Title: Drosophila melanogaster Probable histone-arginine methyltransferase CARMER (Art4)

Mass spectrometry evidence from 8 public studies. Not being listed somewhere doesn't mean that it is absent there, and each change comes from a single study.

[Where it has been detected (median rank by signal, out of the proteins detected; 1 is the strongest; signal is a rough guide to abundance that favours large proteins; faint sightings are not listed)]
  preblastoderm embryo extract	no. 300 of 2500 (1 study)
  embryo	no. 820 of 1600 (1 study)
  S2R+ cells	no. 2500 of 4200 (1 study)
  testis	no. 2900 of 5700 (1 study)
  prepupa	no. 3500 of 6900 (1 study)
  head	no. 3500 of 5800 (2 studies, 3200 to 3900)

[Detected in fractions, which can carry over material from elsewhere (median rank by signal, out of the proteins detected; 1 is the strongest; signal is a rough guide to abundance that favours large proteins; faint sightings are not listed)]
  L2-4 cells, cytoplasm	no. 760 of 3300 (1 study)